# Tdc1 (FI02861p), Drosophila melanogaster

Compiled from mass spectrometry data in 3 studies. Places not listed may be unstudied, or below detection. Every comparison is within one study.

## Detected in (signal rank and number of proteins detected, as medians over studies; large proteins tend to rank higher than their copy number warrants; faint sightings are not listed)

- larva — #3100 of 5000 (1 study)

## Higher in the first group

- salm knockdown vs wild type, in indirect flight muscles of adult Drosophila melanogaster: 7-fold (n=2)

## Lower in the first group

- P. entomophila infection (16 h) vs uninfected, in dissected guts of adult female Drosophila melanogaster: 1.5-fold (n=5)